# Os01g0223200 Os01g0223200 protein in Oryza sativa

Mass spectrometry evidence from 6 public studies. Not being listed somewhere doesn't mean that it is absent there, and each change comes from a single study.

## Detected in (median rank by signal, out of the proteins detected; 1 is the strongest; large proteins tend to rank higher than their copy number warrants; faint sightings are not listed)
- leaf  no. 2400 of 7700 (4 studies, 2300 to 4200)
- seedling  no. 2100 of 4200 (1 study)
- shoot (Oryza sativa with Rhizoctonia solani)  no. 2200 of 4300 (1 study)
- shoot  no. 2200 of 4300 (1 study)